Proteins co-immunoprecipitated with the GABAA receptor α5 subunit from mouse hippocampus

An antibody against the α5 subunit of the GABAA receptor was used to pull down receptor complexes from detergent-solubilized mouse hippocampus. α5 is expressed in a restricted set of brain regions, the hippocampus among them, and supports both tonic inhibition outside synapses and phasic inhibition at synapses. The control is a pull-down of AMPA receptor subunits Gria2/3 from the same tissue.

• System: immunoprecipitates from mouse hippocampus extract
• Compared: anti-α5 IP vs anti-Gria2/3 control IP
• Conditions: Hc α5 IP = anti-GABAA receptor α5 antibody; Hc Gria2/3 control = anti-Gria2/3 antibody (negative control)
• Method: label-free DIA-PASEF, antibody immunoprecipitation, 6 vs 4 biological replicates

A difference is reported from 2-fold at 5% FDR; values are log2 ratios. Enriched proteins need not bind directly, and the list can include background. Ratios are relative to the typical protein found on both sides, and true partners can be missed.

Of 2537 proteins tested, 53 were enriched.

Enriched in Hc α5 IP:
Gabra5 (Gamma-aminobutyric acid receptor subunit alpha-5): +8.0, 6/6 agree; Gabrb3 (Gamma-aminobutyric acid receptor subunit beta-3): +6.2, 6/6 agree; Gabrb1 (Gamma-aminobutyric acid receptor subunit beta-1): +6.0, 6/6 agree; Plcl1 (Inactive phospholipase C-like protein 1): +5.3, 3/3 agree; Acap2 (Arf-GAP with coiled-coil, ANK repeat and PH domain-containing protein 2): +5.1, 6/6 agree; Gabrg2 (Gamma-aminobutyric acid receptor subunit gamma-2): +5.0, 6/6 agree; Gabra3 (Gamma-aminobutyric acid receptor subunit alpha-3): +4.7, 6/6 agree; Plcl2 (Inactive phospholipase C-like protein 2): +4.7, 6/6 agree; Wbp11 (WW domain-binding protein 11): +4.5, 6/6 agree; Gabra4 (Gamma-aminobutyric acid receptor subunit alpha-4): +4.5, 6/6 agree; Gabrb2 (Gamma-aminobutyric acid receptor subunit beta-2): +4.4, 6/6 agree; Gabra1 (Gamma-aminobutyric acid receptor subunit alpha-1): +4.2, 6/6 agree; Gphn (Gephyrin): +3.4, 6/6 agree; Nlgn2 (Neuroligin-2): +3.2, 6/6 agree.
Nup155 (Nuclear pore complex protein Nup155): +3.0, 6/6 agree; Pnma8b (PNMA family member 8B): +2.6, 2/2 agree; Nlgn3 (Neuroligin-3): +2.5, 6/6 agree; Gpc1 (Glypican-1): +2.2, 6/6 agree; Nlgn1 (Neuroligin-1): +2.0, 6/6 agree; Arhgap5 (Rho GTPase-activating protein 5): +1.9, 6/6 agree; Map6 (Microtubule-associated protein 6): +1.9, 6/6 agree; Pak6 (Serine/threonine-protein kinase PAK 6): +1.9, 3/3 agree; Tmem35a (Novel acetylcholine receptor chaperone): +1.8, 6/6 agree; Nlgn4l (Neuroligin 4-like): +1.7, 3/3 agree; Camkv (CaM kinase-like vesicle-associated protein): +1.7, 6/6 agree; Sv2a (Synaptic vesicle glycoprotein 2A): +1.6, 6/6 agree; Gpc4 (Glypican-4): +1.6, 6/6 agree; Pts (6-pyruvoyl tetrahydrobiopterin synthase): +1.5, 2/2 agree.
Ppp2r2c (Serine/threonine-protein phosphatase 2A 55 kDa regulatory subunit B gamma isoform): +1.4, 3/3 agree; Nrxn3 (Neurexin-3): +1.4, 6/6 agree; Anp32a (Acidic leucine-rich nuclear phosphoprotein 32 family member A): +1.4, 3/3 agree; Vps28 (Vacuolar protein sorting-associated protein 28 homolog): +1.4, 2/2 agree; Ighv5-6 (Ig-like domain-containing protein): +1.3, 5/6 agree; Rasa3 (Ras GTPase-activating protein 3): +1.2, 6/6 agree; Scarb2 (Lysosome membrane protein 2): +1.2, 3/3 agree; Serpina1d (Alpha-1-antitrypsin 1-4): +1.2, 3/3 agree; Ttc1 (Tetratricopeptide repeat protein 1): +1.1, 3/3 agree; Ighv1-61 (Ig heavy chain V region 3): +1.1, 6/6 agree; Ighv1-20 (Ig-like domain-containing protein): +1.1, 6/6 agree; Ighv1-4 (Ig-like domain-containing protein): +1.1, 6/6 agree; Cadm1 (Cell adhesion molecule 1): +1.0, 3/3 agree; Gsdma (Gasdermin-A): +1.0, 3/3 agree.
Ubqln2 (Ubiquilin-2): +1.0, 3/3 agree; Ranbp1 (Ran-specific GTPase-activating protein): +1.0, 2/2 agree; Sod1 (Superoxide dismutase [Cu-Zn]): +1.0, 4/4 agree; Sh3bgrl (Adapter Sh3bgrl): +1.0, 3/3 agree; Nudc (Nuclear migration protein nudC): +1.0, 3/3 agree.

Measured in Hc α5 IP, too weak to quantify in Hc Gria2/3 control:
Lhfpl4 (LHFPL tetraspan subfamily member 4 protein): 5/6 replicates; Gabra2 (Gamma-aminobutyric acid receptor subunit alpha-2): 6/6 replicates; Gabrd (Gamma-aminobutyric acid receptor subunit delta): 6/6 replicates; Fam185a (Protein FAM185A): 6/6 replicates; Gabrg3 (Gamma-aminobutyric acid receptor subunit gamma-3): 6/6 replicates; Gabrg1 (Gamma-aminobutyric acid receptor subunit gamma-1): 5/6 replicates.

Along with β, γ2 and other α subunits, the list includes the PRIP proteins Plcl1 and Plcl2, which are known to bind GABAA receptors and regulate their trafficking. Gephyrin and neuroligin-2, both components of inhibitory synapses, are also enriched, which fits a partly synaptic pool of α5-containing receptors.